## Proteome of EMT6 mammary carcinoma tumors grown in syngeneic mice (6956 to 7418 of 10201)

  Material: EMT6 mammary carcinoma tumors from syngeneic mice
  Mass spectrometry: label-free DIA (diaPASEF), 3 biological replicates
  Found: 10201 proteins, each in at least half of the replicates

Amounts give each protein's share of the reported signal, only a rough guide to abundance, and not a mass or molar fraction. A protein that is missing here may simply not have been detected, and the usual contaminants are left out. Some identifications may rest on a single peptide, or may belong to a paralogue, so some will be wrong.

Gene,Name,Amount (ppm),Seen in
Yipf1,Protein YIPF1,5.1,3/3
Depdc5,GATOR1 complex protein DEPDC5,5.1,3/3
Tbc1d2,TBC1 domain family member 2A,5.1,3/3
Stk39,STE20/SPS1-related proline-alanine-rich protein kinase,5.1,3/3
Usp33,Ubiquitin carboxyl-terminal hydrolase 33,5.1,3/3
Bmpr2,Bone morphogenetic protein receptor type-2,5.1,3/3
Tmem69,Transmembrane protein 69,5.1,3/3
Lrrc8e,Volume-regulated anion channel subunit LRRC8E,5.1,3/3
Dennd2d,DENN domain-containing protein 2D,5.1,3/3
Hdac8,Histone deacetylase 8,5.1,3/3
Ubap1,Ubiquitin-associated protein 1,5.1,3/3
Nlrp10,"NACHT, LRR and PYD domains-containing protein 10",5.1,3/3
Tfdp1,Transcription factor Dp-1,5.1,3/3
Evi2a,Protein EVI2A,5.1,3/3
Wrn,Bifunctional 3'-5' exonuclease/ATP-dependent helicase WRN,5.1,3/3
Ska2,SKA complex subunit 2,5.1,3/3
Mrpl51,Large ribosomal subunit protein mL51,5.1,3/3
Acd,Adrenocortical dysplasia protein,5.1,3/3
Hgfac,Hepatocyte growth factor activator serine protease,5.1,3/3
Nipa2,Magnesium transporter NIPA2,5.1,3/3
Nhsl1,NHS-like protein 1,5.1,3/3
Tspan13,Tetraspanin-13,5.1,3/3
Nexn,Nexilin,5.1,3/3
Tlcd2,TLC domain-containing protein 2,5.1,3/3
Abl1,Tyrosine-protein kinase ABL1,5.1,3/3
Phykpl,5-phosphohydroxy-L-lysine phospho-lyase,5.1,3/3
St14,Suppressor of tumorigenicity 14 protein homolog,5.1,3/3
Kctd20,BTB/POZ domain-containing protein KCTD20,5.1,3/3
Slc36a1,Proton-coupled amino acid transporter 1,5.1,3/3
Trem3,Triggering receptor expressed on myeloid cells 3,5.1,3/3
Mbtps1,Membrane-bound transcription factor site-1 protease,5.1,3/3
Igfbp4,Insulin-like growth factor-binding protein 4,5.1,3/3
Pigo,"GPI ethanolamine phosphate transferase 3, catalytic subunit",5.1,3/3
Atp9a,Probable phospholipid-transporting ATPase IIA,5.1,3/3
Rassf5,Ras association domain-containing protein 5,5.1,3/3
Fem1b,Protein fem-1 homolog B,5.1,3/3
Rps6ka5,Ribosomal protein S6 kinase alpha-5,5.1,3/3
P01665,Ig kappa chain V-III region PC 7043,5,3/3
Cenpk,Centromere protein K,5,3/3
Ggct,Gamma-glutamylcyclotransferase,5,3/3
Cwf19l2,CWF19-like protein 2,5,3/3
Bud13,BUD13 homolog,5,3/3
Polr3h,DNA-directed RNA polymerase III subunit RPC8,5,3/3
Rsrc2,Arginine/serine-rich coiled-coil protein 2,5,3/3
Susd2,Sushi domain-containing protein 2,5,3/3
Klhl11,Kelch-like protein 11,5,3/3
Slc9a9,Sodium/hydrogen exchanger 9,5,3/3
Gtf2h3,General transcription factor IIH subunit 3,5,3/3
Trappc14,Trafficking protein particle complex subunit 14,5,3/3
Fam76a,Protein FAM76A,5,3/3
Zc3hav1l,Zinc finger CCCH-type antiviral protein 1-like,5,3/3
Cdh17,Cadherin-17,5,3/3
Zmym3,Zinc finger MYM-type protein 3,5,3/3
Smn1,Survival motor neuron protein,5,3/3
Prmt9,Protein arginine N-methyltransferase 9,5,3/3
Edem2,ER degradation-enhancing alpha-mannosidase-like protein 2,5,3/3
Fmod,Fibromodulin,5,3/3
Trafd1,TRAF-type zinc finger domain-containing protein 1,5,3/3
Brpf3,Bromodomain and PHD finger-containing protein 3,5,3/3
Maob,Amine oxidase [flavin-containing] B,5,3/3
Slc35b4,Nucleotide sugar transporter SLC35B4,5,3/3
Ino80,Chromatin-remodeling ATPase INO80,5,3/3
Fbp2,"Fructose-1,6-bisphosphatase isozyme 2",5,3/3
Ankrd10,Ankyrin repeat domain-containing protein 10,5,3/3
Etnk1,Ethanolamine kinase 1,5,3/3
Slc7a1,High affinity cationic amino acid transporter 1,5,3/3
Tctn1,Tectonic-1,5,3/3
Hps3,BLOC-2 complex member HPS3,5,3/3
Crispld2,Cysteine-rich secretory protein LCCL domain-containing 2,5,3/3
Prg4,Proteoglycan 4,5,3/3
Afap1l1,Actin filament-associated protein 1-like 1,5,3/3
Pdilt,Protein disulfide-isomerase-like protein of the testis,5,3/3
Gstk1,Glutathione S-transferase kappa 1,5,3/3
Pyroxd2,Pyridine nucleotide-disulfide oxidoreductase domain-containing protein 2,5,3/3
Irf9,Interferon regulatory factor 9,5,3/3
Frmd4a,FERM domain-containing protein 4A,5,3/3
Bloc1s2,Biogenesis of lysosome-related organelles complex 1 subunit 2,5,3/3
Plxnd1,Plexin-D1,5,3/3
Tcp11l1,T-complex protein 11-like protein 1,5,3/3
Hoga1,"4-hydroxy-2-oxoglutarate aldolase, mitochondrial",5,3/3
Znf507,Zinc finger protein 507,5,2/3
Ppp1r2,Protein phosphatase inhibitor 2,5,3/3
Phospho2,Pyridoxal phosphate phosphatase PHOSPHO2,5,3/3
Usp38,Ubiquitin carboxyl-terminal hydrolase 38,5,3/3
Ifnar2,Interferon alpha/beta receptor 2,5,3/3
Usp12,Ubiquitin carboxyl-terminal hydrolase 12,5,3/3
Slc25a28,Mitoferrin-2,4.9,3/3
Inpp5f,Phosphatidylinositide phosphatase SAC2,4.9,3/3
Cfp,Properdin,4.9,3/3
Mbtd1,MBT domain-containing protein 1,4.9,3/3
Pex26,Peroxisome assembly protein 26,4.9,3/3
Acy3,N-acyl-aromatic-L-amino acid amidohydrolase (carboxylate-forming),4.9,3/3
Racgap1,Rac GTPase-activating protein 1,4.9,3/3
Stk11ip,Serine/threonine-protein kinase 11-interacting protein,4.9,3/3
Zhx1,Zinc fingers and homeoboxes protein 1,4.9,3/3
Tmem144,Transmembrane protein 144,4.9,3/3
Rrad,GTP-binding protein RAD,4.9,3/3
Mzt2,Mitotic-spindle organizing protein 2,4.9,3/3
Cep250,Centrosome-associated protein CEP250,4.9,3/3
Pdk2,"[Pyruvate dehydrogenase (acetyl-transferring)] kinase isozyme 2, mitochondrial",4.9,3/3
Ptprm,Receptor-type tyrosine-protein phosphatase mu,4.9,3/3
Fv4,Retrovirus-related Env polyprotein from Fv-4 locus,4.9,3/3
Rangrf,Ran guanine nucleotide release factor,4.9,3/3
Ak6,Adenylate kinase isoenzyme 6,4.9,3/3
Terf2ip,Telomeric repeat-binding factor 2-interacting protein 1,4.9,3/3
Ptpn7,Tyrosine-protein phosphatase non-receptor type 7,4.9,3/3
Myo19,Unconventional myosin-XIX,4.9,3/3
Klhl25,Kelch-like protein 25,4.9,3/3
Mon1a,Vacuolar fusion protein MON1 homolog A,4.9,3/3
Dcaf15,DDB1- and CUL4-associated factor 15,4.9,3/3
Rarb,Retinoic acid receptor beta,4.9,3/3
Erfe,Erythroferrone,4.9,3/3
Bcl9l,B-cell CLL/lymphoma 9-like protein,4.9,3/3
Banp,Protein BANP,4.9,3/3
Trir,Telomerase RNA component interacting RNase,4.9,3/3
Slc7a7,Y+L amino acid transporter 1,4.9,3/3
Mmadhc,Cobalamin trafficking protein CblD,4.9,3/3
Ercc5,DNA excision repair protein ERCC-5,4.9,3/3
Ttf1,Transcription termination factor 1,4.9,3/3
Smad5,Mothers against decapentaplegic homolog 5,4.9,3/3
Polr2m,DNA-directed RNA polymerase II subunit GRINL1A,4.9,3/3
Zcchc10,Zinc finger CCHC domain-containing protein 10,4.9,3/3
Fanci,Fanconi anemia group I protein homolog,4.9,3/3
Mcee,"Methylmalonyl-CoA epimerase, mitochondrial",4.9,3/3
Clca1,Calcium-activated chloride channel regulator 1,4.9,3/3
Med9,Mediator of RNA polymerase II transcription subunit 9,4.9,3/3
Mrpl54,Large ribosomal subunit protein mL54,4.9,3/3
Zmynd11,Zinc finger MYND domain-containing protein 11,4.9,3/3
Rxrb,Retinoic acid receptor RXR-beta,4.8,3/3
Rex1bd,Required for excision 1-B domain-containing protein,4.8,3/3
Mbd1,Methyl-CpG-binding domain protein 1,4.8,3/3
Topbp1,DNA topoisomerase 2-binding protein 1,4.8,3/3
Oard1,ADP-ribose glycohydrolase OARD1,4.8,3/3
Krt7,"Keratin, type II cytoskeletal 7",4.8,3/3
Flcn,Folliculin,4.8,3/3
Cenpb,Major centromere autoantigen B,4.8,3/3
Hopx,Homeodomain-only protein,4.8,3/3
Fggy,FGGY carbohydrate kinase domain-containing protein,4.8,2/3
Chml,Rab proteins geranylgeranyltransferase component A 2,4.8,3/3
Cox7a1,"Cytochrome c oxidase subunit 7A1, mitochondrial",4.8,3/3
Snrk,SNF-related serine/threonine-protein kinase,4.8,3/3
Dennd3,DENN domain-containing protein 3,4.8,3/3
Phka2,"Phosphorylase b kinase regulatory subunit alpha, liver isoform",4.8,3/3
Amz2,Archaemetzincin-2,4.8,3/3
Tbc1d25,TBC1 domain family member 25,4.8,3/3
R3hcc1l,Coiled-coil domain-containing protein R3HCC1L,4.8,3/3
Furin,Furin,4.8,3/3
Dcaf6,DDB1- and CUL4-associated factor 6,4.8,3/3
Cklf,Chemokine-like factor,4.8,3/3
Tango2,Transport and Golgi organization 2 homolog,4.8,3/3
Blm,RecQ-like DNA helicase BLM,4.8,3/3
Tmcc1,Transmembrane and coiled-coil domains protein 1,4.8,3/3
Arhgap12,Rho GTPase-activating protein 12,4.8,3/3
Phyhd1,Phytanoyl-CoA dioxygenase domain-containing protein 1,4.8,3/3
Mgat4a,"Alpha-1,3-mannosyl-glycoprotein 4-beta-N-acetylglucosaminyltransferase A",4.8,3/3
Fancd2,Fanconi anemia group D2 protein homolog,4.8,3/3
Nipa1,Magnesium transporter NIPA1,4.8,3/3
Tmem50b,Transmembrane protein 50B,4.8,3/3
Tusc1,Tumor suppressor candidate gene 1 protein homolog,4.8,3/3
Casp2,Caspase-2,4.8,3/3
Hipk2,Homeodomain-interacting protein kinase 2,4.8,3/3
Creld2,Protein disulfide isomerase Creld2,4.8,3/3
Chpf,Chondroitin sulfate synthase 2,4.8,3/3
Zfp292,Zinc finger protein 292,4.8,3/3
Yipf2,Protein YIPF2,4.8,3/3
Xpr1,Solute carrier family 53 member 1,4.8,3/3
Cdk19,Cyclin-dependent kinase 19,4.7,3/3
Ankrd54,Ankyrin repeat domain-containing protein 54,4.7,3/3
Prr14,Proline-rich protein 14,4.7,3/3
Dis3l,DIS3-like exonuclease 1,4.7,3/3
Nkap,NF-kappa-B-activating protein,4.7,3/3
Glt8d2,Glycosyltransferase 8 domain-containing protein 2,4.7,2/3
L1cam,Neural cell adhesion molecule L1,4.7,3/3
Filip1l,Filamin A-interacting protein 1-like,4.7,3/3
Ptafr,Platelet-activating factor receptor,4.7,3/3
Znf593,Zinc finger protein 593,4.7,3/3
Trim12a,Tripartite motif-containing protein 12A,4.7,3/3
Cdc27,Cell division cycle protein 27 homolog,4.7,3/3
Stat5a,Signal transducer and activator of transcription 5A,4.7,3/3
Polr3d,DNA-directed RNA polymerase III subunit RPC4,4.7,3/3
Fam83e,Protein FAM83E,4.7,3/3
Osgepl1,"tRNA N6-adenosine threonylcarbamoyltransferase, mitochondrial",4.7,3/3
Urah,5-hydroxyisourate hydrolase,4.7,3/3
Rpp21,Ribonuclease P protein subunit p21,4.7,3/3
Smtn,Smoothelin,4.7,3/3
Haus2,HAUS augmin-like complex subunit 2,4.7,3/3
Zc3h10,Zinc finger CCCH domain-containing protein 10,4.7,3/3
Dynlt1,Dynein light chain Tctex-type 1,4.7,3/3
Spindoc,Spindlin interactor and repressor of chromatin-binding protein,4.7,3/3
Tm2d2,TM2 domain-containing protein 2,4.7,3/3
Q8BWG4,Uncharacterized protein KIAA1755 homolog,4.7,3/3
Rflnb,Refilin-B,4.7,3/3
Clcn4,H(+)/Cl(-) exchange transporter 4,4.7,3/3
Tdg,G/T mismatch-specific thymine DNA glycosylase,4.7,3/3
Clec6a,C-type lectin domain family 6 member A,4.7,3/3
Setd2,Histone-lysine N-methyltransferase SETD2,4.7,3/3
Lst1,Leukocyte-specific transcript 1 protein,4.7,3/3
Eloa,Elongin-A,4.7,3/3
Trim27,Zinc finger protein RFP,4.7,3/3
Pex10,Peroxisome biogenesis factor 10,4.7,3/3
Klhl42,Kelch-like protein 42,4.7,3/3
Dixdc1,Dixin,4.7,3/3
Brd1,Bromodomain-containing protein 1,4.7,3/3
Rtp4,Receptor-transporting protein 4,4.7,3/3
Il10rb,Interleukin-10 receptor subunit beta,4.7,3/3
Melk,Maternal embryonic leucine zipper kinase,4.7,3/3
Incenp,Inner centromere protein,4.7,3/3
Tlk1,Serine/threonine-protein kinase tousled-like 1,4.6,3/3
Pdzrn3,E3 ubiquitin-protein ligase PDZRN3,4.6,3/3
Asah2,Neutral ceramidase,4.6,3/3
P01654,Ig kappa chain V-III region PC 2880/PC 1229,4.6,3/3
Unkl,Putative E3 ubiquitin-protein ligase UNKL,4.6,3/3
Lrrk2,Leucine-rich repeat serine/threonine-protein kinase 2,4.6,3/3
Prdm10,PR domain zinc finger protein 10,4.6,3/3
Pfkfb2,"6-phosphofructo-2-kinase/fructose-2,6-bisphosphatase 2",4.6,3/3
Dnlz,DNL-type zinc finger protein,4.6,3/3
Dcun1d2,DCN1-like protein 2,4.6,3/3
Ndufa4l2,NADH dehydrogenase [ubiquinone] 1 alpha subcomplex subunit 4-like 2,4.6,3/3
Gng11,Guanine nucleotide-binding protein G(I)/G(S)/G(O) subunit gamma-11,4.6,3/3
Mettl5,rRNA N(6)-adenosine-methyltransferase METTL5,4.6,3/3
Leprotl1,Leptin receptor overlapping transcript-like 1,4.6,3/3
Cry1,Cryptochrome-1,4.6,3/3
Jpt1,Jupiter microtubule associated homolog 1,4.6,3/3
Them4,Acyl-coenzyme A thioesterase THEM4,4.6,3/3
Atr,Serine/threonine-protein kinase ATR,4.6,3/3
Ncoa2,Nuclear receptor coactivator 2,4.6,3/3
Clk1,Dual specificity protein kinase CLK1,4.6,3/3
Dusp19,Dual specificity protein phosphatase 19,4.6,3/3
Kiaa0513,Uncharacterized protein KIAA0513,4.6,3/3
Nbr1,Next to BRCA1 gene 1 protein,4.6,3/3
Slc17a5,Sialin,4.6,3/3
Rad52,DNA repair protein RAD52 homolog,4.6,3/3
Sergef,Secretion-regulating guanine nucleotide exchange factor,4.6,3/3
Pof1b,Protein POF1B,4.6,2/3
Pik3ap1,Phosphoinositide 3-kinase adapter protein 1,4.6,3/3
Nfrkb,Nuclear factor related to kappa-B-binding protein,4.6,3/3
Phf23,PHD finger protein 23,4.6,3/3
Mtf2,Metal-response element-binding transcription factor 2,4.6,3/3
Atf2,Cyclic AMP-dependent transcription factor ATF-2,4.6,3/3
Actr8,Actin-related protein 8,4.6,3/3
Slc25a45,Solute carrier family 25 member 45,4.6,3/3
Tmem154,Transmembrane protein 154,4.6,3/3
Pcbp4,Poly(rC)-binding protein 4,4.6,3/3
Sap30l,Histone deacetylase complex subunit SAP30L,4.6,3/3
Ly9,T-lymphocyte surface antigen Ly-9,4.6,3/3
Phtf1,Protein PHTF1,4.6,2/3
Wrap53,Telomerase Cajal body protein 1,4.6,3/3
Nfatc3,"Nuclear factor of activated T-cells, cytoplasmic 3",4.6,3/3
Dlg3,Disks large homolog 3,4.6,3/3
Naf1,H/ACA ribonucleoprotein complex non-core subunit NAF1,4.5,3/3
Cox4i2,"Cytochrome c oxidase subunit 4 isoform 2, mitochondrial",4.5,3/3
Nusap1,Nucleolar and spindle-associated protein 1,4.5,3/3
Srfbp1,Serum response factor-binding protein 1,4.5,3/3
Nin,Ninein,4.5,3/3
Slc40a1,Ferroportin,4.5,3/3
Tsen34,tRNA-splicing endonuclease subunit Sen34,4.5,3/3
Zfx,Zinc finger X-chromosomal protein,4.5,3/3
Gatad1,GATA zinc finger domain-containing protein 1,4.5,3/3
Nlrp3,"NACHT, LRR and PYD domains-containing protein 3",4.5,3/3
Slc26a11,Sodium-independent sulfate anion transporter,4.5,3/3
Cramp1,Protein cramped-like,4.5,3/3
Tmem208,Transmembrane protein 208,4.5,3/3
Tnnt1,"Troponin T, slow skeletal muscle",4.5,3/3
Tonsl,Tonsoku-like protein,4.5,3/3
Glrx2,"Glutaredoxin-2, mitochondrial",4.5,3/3
Rnaseh1,Ribonuclease H1,4.5,3/3
Sowahc,Ankyrin repeat domain-containing protein SOWAHC,4.5,3/3
Tmem88,Transmembrane protein 88,4.5,3/3
Ttyh3,Protein tweety homolog 3,4.5,3/3
Cyp27a1,"Sterol 26-hydroxylase, mitochondrial",4.5,3/3
Xpnpep2,Xaa-Pro aminopeptidase 2,4.5,3/3
Frmd6,FERM domain-containing protein 6,4.5,3/3
Cd300lb,CMRF35-like molecule 7,4.5,3/3
Tmcc3,Transmembrane and coiled-coil domain protein 3,4.5,3/3
Rap1gap2,Rap1 GTPase-activating protein 2,4.5,3/3
Cd55,"Complement decay-accelerating factor, GPI-anchored",4.5,3/3
Pcsk9,Proprotein convertase subtilisin/kexin type 9,4.5,3/3
Rapgef2,Rap guanine nucleotide exchange factor 2,4.5,3/3
Sema3c,Semaphorin-3C,4.5,3/3
Polk,DNA polymerase kappa,4.5,3/3
Gstt2,Glutathione S-transferase theta-2,4.5,3/3
Nsrp1,Nuclear speckle splicing regulatory protein 1,4.5,3/3
Plpp5,Phospholipid phosphatase 5,4.5,3/3
Mars2,"Methionine--tRNA ligase, mitochondrial",4.5,3/3
Pgap2,Acyltransferase PGAP2,4.5,3/3
Madd,MAP kinase-activating death domain protein,4.5,3/3
Jak3,Tyrosine-protein kinase JAK3,4.5,3/3
Itih5,Inter-alpha-trypsin inhibitor heavy chain H5,4.5,3/3
Tipin,TIMELESS-interacting protein,4.5,3/3
Uqcc4,Ubiquinol-cytochrome c reductase complex assembly factor 4,4.5,3/3
Nthl1,Endonuclease III-like protein 1,4.5,3/3
Ndc80,Kinetochore protein NDC80 homolog,4.5,3/3
Itga9,Integrin alpha-9,4.5,3/3
Brwd1,Bromodomain and WD repeat-containing protein 1,4.4,3/3
Pdgfra,Platelet-derived growth factor receptor alpha,4.4,3/3
Lsm1,U6 snRNA-associated Sm-like protein LSm1,4.4,3/3
Bcat1,"Branched-chain-amino-acid aminotransferase, cytosolic",4.4,3/3
Ido1,"Indoleamine 2,3-dioxygenase 1",4.4,3/3
Mocos,Molybdenum cofactor sulfurase,4.4,3/3
Trdmt1,tRNA (cytosine(38)-C(5))-methyltransferase,4.4,3/3
Hspbap1,HSPB1-associated protein 1,4.4,3/3
Q80WR5,UPF0688 protein C1orf174 homolog,4.4,3/3
Ngef,Ephexin-1,4.4,3/3
Serpine2,Glia-derived nexin,4.4,3/3
Smpd3,Sphingomyelin phosphodiesterase 3,4.4,2/3
Cgn,Cingulin,4.4,3/3
Fam120c,Constitutive coactivator of PPAR-gamma-like protein 2,4.4,3/3
Tyk2,Non-receptor tyrosine-protein kinase TYK2,4.4,3/3
Sirt5,"NAD-dependent protein deacylase sirtuin-5, mitochondrial",4.4,3/3
Ing1,Inhibitor of growth protein 1,4.4,3/3
Bbs9,Protein PTHB1,4.4,3/3
Emsy,BRCA2-interacting transcriptional repressor EMSY,4.4,3/3
Mrtfb,Myocardin-related transcription factor B,4.4,3/3
Pyroxd1,Pyridine nucleotide-disulfide oxidoreductase domain-containing protein 1,4.4,3/3
Sufu,Suppressor of fused homolog,4.4,3/3
Cdk12,Cyclin-dependent kinase 12,4.4,3/3
Mob3b,MOB kinase activator 3B,4.4,3/3
Mrtfa,Myocardin-related transcription factor A,4.4,3/3
Med8,Mediator of RNA polymerase II transcription subunit 8,4.4,3/3
Plxdc2,Plexin domain-containing protein 2,4.4,3/3
Pag1,Phosphoprotein associated with glycosphingolipid-enriched microdomains 1,4.4,3/3
Ube3b,Ubiquitin-protein ligase E3B,4.4,3/3
Plekhb2,Pleckstrin homology domain-containing family B member 2,4.4,3/3
Lrig1,Leucine-rich repeats and immunoglobulin-like domains protein 1,4.4,3/3
Llph,Protein LLP homolog,4.4,3/3
Snx21,Sorting nexin-21,4.4,3/3
Tango6,Transport and Golgi organization protein 6 homolog,4.4,3/3
Fam185a,Protein FAM185A,4.4,3/3
Sft2d3,Vesicle transport protein SFT2C,4.4,3/3
Snx16,Sorting nexin-16,4.4,3/3
Cox10,"Protoheme IX farnesyltransferase, mitochondrial",4.4,3/3
Synj2,Synaptojanin-2,4.4,3/3
Nefh,Neurofilament heavy polypeptide,4.4,3/3
Kcnn4,Intermediate conductance calcium-activated potassium channel protein 4,4.4,3/3
Tgfbrap1,Transforming growth factor-beta receptor-associated protein 1,4.4,3/3
Trpc4ap,Short transient receptor potential channel 4-associated protein,4.4,3/3
Fdx2,"Ferredoxin-2, mitochondrial",4.4,3/3
Znf280d,Zinc finger protein 280D,4.3,3/3
Lrig2,Leucine-rich repeats and immunoglobulin-like domains protein 2,4.3,3/3
Sema4d,Semaphorin-4D,4.3,3/3
Ripor2,Rho family-interacting cell polarization regulator 2,4.3,3/3
Saa2,Serum amyloid A-2 protein,4.3,3/3
Tm7sf3,Transmembrane 7 superfamily member 3,4.3,3/3
Nuf2,Kinetochore protein Nuf2,4.3,3/3
Phlda3,Pleckstrin homology-like domain family A member 3,4.3,3/3
Nanp,N-acylneuraminate-9-phosphatase,4.3,3/3
Fam118b,Protein FAM118B,4.3,3/3
Usp36,Ubiquitin carboxyl-terminal hydrolase 36,4.3,3/3
Tmed8,Protein TMED8,4.3,3/3
Chtf8,Chromosome transmission fidelity protein 8 homolog,4.3,3/3
Daxx,Death domain-associated protein 6,4.3,3/3
Usp53,Ubiquitin carboxyl-terminal hydrolase 53,4.3,3/3
Itpk1,Inositol-tetrakisphosphate 1-kinase,4.3,3/3
Wdr76,WD repeat-containing protein 76,4.3,3/3
Lrsam1,E3 ubiquitin-protein ligase LRSAM1,4.3,3/3
Fiz1,Flt3-interacting zinc finger protein 1,4.3,3/3
Ehbp1,EH domain-binding protein 1,4.3,3/3
Tnfrsf12a,Tumor necrosis factor receptor superfamily member 12A,4.3,3/3
Tspan4,Tetraspanin-4,4.3,3/3
Pigx,"GPI alpha-1,4-mannosyltransferase I, stabilizing subunit",4.3,3/3
Zcchc4,rRNA N(6)-adenosine-methyltransferase ZCCHC4,4.3,3/3
Sipa1l3,Signal-induced proliferation-associated 1-like protein 3,4.3,3/3
Ap3m2,AP-3 complex subunit mu-2,4.3,3/3
Fpgt,Fucose-1-phosphate guanylyltransferase,4.3,3/3
Chd6,Chromodomain-helicase-DNA-binding protein 6,4.3,3/3
Mgme1,Mitochondrial genome maintenance exonuclease 1,4.3,3/3
Ldhd,"Probable D-lactate dehydrogenase, mitochondrial",4.3,3/3
Gdpd2,Glycerophosphoinositol inositolphosphodiesterase GDPD2,4.3,3/3
Ggact,Gamma-glutamylaminecyclotransferase,4.3,3/3
Trim31,E3 ubiquitin-protein ligase TRIM31,4.3,3/3
Knop1,Lysine-rich nucleolar protein 1,4.3,3/3
Gpatch8,G patch domain-containing protein 8,4.3,3/3
Nrde2,Nuclear exosome regulator NRDE2,4.3,3/3
Iqce,IQ domain-containing protein E,4.3,3/3
Ube2l6,Ubiquitin/ISG15-conjugating enzyme E2 L6,4.3,3/3
Kcnj2,Inward rectifier potassium channel 2,4.3,3/3
Nmnat3,Nicotinamide/nicotinic acid mononucleotide adenylyltransferase 3,4.3,3/3
Pkp3,Plakophilin-3,4.3,3/3
Rhof,Rho-related GTP-binding protein RhoF,4.3,3/3
Tmem87b,Transmembrane protein 87B,4.3,3/3
Siglec12,Sialic acid-binding Ig-like lectin 12,4.2,3/3
Zdhhc3,Palmitoyltransferase ZDHHC3,4.2,3/3
Hdhd5,Haloacid dehalogenase-like hydrolase domain-containing 5,4.2,3/3
Mms22l,Protein MMS22-like,4.2,3/3
Slc25a25,Mitochondrial adenyl nucleotide antiporter SLC25A25,4.2,3/3
Plekhg3,Pleckstrin homology domain-containing family G member 3,4.2,3/3
Caskin2,Caskin-2,4.2,3/3
Pacs2,Phosphofurin acidic cluster sorting protein 2,4.2,3/3
Krit1,Krev interaction trapped protein 1,4.2,3/3
Adcy3,Adenylate cyclase type 3,4.2,3/3
Cpa3,Mast cell carboxypeptidase A,4.2,3/3
Aph1b,Gamma-secretase subunit APH-1B,4.2,3/3
Smad3,Mothers against decapentaplegic homolog 3,4.2,3/3
Znf830,Zinc finger protein 830,4.2,3/3
Casd1,N-acetylneuraminate (7)9-O-acetyltransferase,4.2,3/3
Clec4e,C-type lectin domain family 4 member E,4.2,3/3
Slc15a3,Solute carrier family 15 member 3,4.2,3/3
Q8BN57,Protein C3orf33 homolog,4.2,3/3
Cx3cr1,CX3C chemokine receptor 1,4.2,3/3
Camkk2,Calcium/calmodulin-dependent protein kinase kinase 2,4.2,3/3
Get1,Guided entry of tail-anchored proteins factor 1,4.2,3/3
Scmh1,Polycomb protein SCMH1,4.2,3/3
Trarg1,Trafficking regulator of GLUT4 1,4.2,2/3
Rab3ip,Rab-3A-interacting protein,4.2,3/3
Rnf25,E3 ubiquitin-protein ligase RNF25,4.2,3/3
Lyst,Lysosomal-trafficking regulator,4.2,3/3
Midn,Midnolin,4.2,3/3
Tdp2,Tyrosyl-DNA phosphodiesterase 2,4.2,3/3
Ctso,Cathepsin O,4.2,3/3
Pfkfb1,"6-phosphofructo-2-kinase/fructose-2,6-bisphosphatase 1",4.2,3/3
Lyve1,Lymphatic vessel endothelial hyaluronic acid receptor 1,4.2,2/3
Nsmce2,E3 SUMO-protein ligase NSE2,4.2,3/3
Chd7,Chromodomain-helicase-DNA-binding protein 7,4.2,3/3
Hnf1b,Hepatocyte nuclear factor 1-beta,4.2,2/3
Mtm1,Myotubularin,4.2,3/3
Nkrf,NF-kappa-B-repressing factor,4.2,3/3
Q9DAY5,UPF0669 protein C6orf120 homolog,4.2,3/3
Rnf181,E3 ubiquitin-protein ligase RNF181,4.2,3/3
Pdxp,Chronophin,4.2,3/3
Pcdhga4,Protocadherin gamma-A4,4.2,3/3
Lsm10,U7 snRNA-associated Sm-like protein LSm10,4.2,3/3
Slc37a3,Sugar phosphate exchanger 3,4.2,3/3
Cd40,Tumor necrosis factor receptor superfamily member 5,4.2,3/3
Cutc,Copper homeostasis protein cutC homolog,4.2,3/3
Ambra1,Activating molecule in BECN1-regulated autophagy protein 1,4.2,3/3
Cbx8,Chromobox protein homolog 8,4.2,3/3
Flrt2,Leucine-rich repeat transmembrane protein FLRT2,4.2,3/3
Scrn3,Secernin-3,4.2,3/3
Rnf149,E3 ubiquitin-protein ligase RNF149,4.2,3/3
Adh1,Alcohol dehydrogenase 1,4.2,3/3
Nprl3,GATOR1 complex protein NPRL3,4.2,3/3
Rgs14,Regulator of G-protein signaling 14,4.2,3/3
Apba3,Amyloid-beta A4 precursor protein-binding family A member 3,4.2,3/3
Pacrgl,PACRG-like protein,4.1,2/3
Klhl20,Kelch-like protein 20,4.1,3/3
Mettl25b,Methyltransferase-like protein 25B,4.1,3/3
Clk2,Dual specificity protein kinase CLK2,4.1,3/3
Ptprg,Receptor-type tyrosine-protein phosphatase gamma,4.1,3/3
Tcp11l2,T-complex protein 11-like protein 2,4.1,3/3
Prrx1,Paired mesoderm homeobox protein 1,4.1,3/3
Arl14ep,ARL14 effector protein,4.1,3/3
Dus2,tRNA-dihydrouridine(20) synthase [NAD(P)+]-like,4.1,3/3
Clcn5,H(+)/Cl(-) exchange transporter 5,4.1,3/3
Entpd2,Ectonucleoside triphosphate diphosphohydrolase 2,4.1,3/3
Unc119,Protein unc-119 homolog A,4.1,3/3
Thsd1,Thrombospondin type-1 domain-containing protein 1,4.1,3/3
Proc,Vitamin K-dependent protein C,4.1,3/3
Mtfr1,Mitochondrial fission regulator 1,4.1,3/3
Phc3,Polyhomeotic-like protein 3,4.1,3/3
Khnyn,Protein KHNYN,4.1,3/3
Mtmr10,Myotubularin-related protein 10,4.1,3/3
Tbc1d9,TBC1 domain family member 9,4.1,3/3
Itgb8,Integrin beta-8,4.1,3/3
Ust,Uronyl 2-sulfotransferase,4.1,3/3
Gtpbp10,GTP-binding protein 10,4.1,3/3
Med28,Mediator of RNA polymerase II transcription subunit 28,4.1,3/3
Accs,1-aminocyclopropane-1-carboxylate synthase-like protein 1,4.1,3/3
Inpp5a,Inositol polyphosphate-5-phosphatase A,4.1,3/3
Mcoln1,Mucolipin-1,4.1,3/3
Fam168a,Protein FAM168A,4.1,3/3
Rgcc,Regulator of cell cycle RGCC,4.1,3/3
Zdhhc16,Palmitoyltransferase ZDHHC16,4.1,3/3
Tsc22d3,TSC22 domain family protein 3,4.1,3/3